== SCO5546, Fumarylacetoacetate hydrolase family protein in Streptomyces coelicolor ==

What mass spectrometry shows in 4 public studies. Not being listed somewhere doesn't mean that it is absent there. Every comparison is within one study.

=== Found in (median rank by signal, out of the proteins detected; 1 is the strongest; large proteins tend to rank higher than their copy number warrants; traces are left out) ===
* cultured cells; #940 of 1800 (4 studies, 520 to 1200)

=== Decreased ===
* strain 2H1I vs wild type — Streptomyces coelicolor colonies grown on SFM agar — 1.6x (n=3)
* strain 9H1A vs wild type — Streptomyces coelicolor colonies grown on SFM agar — 1.8x (n=3)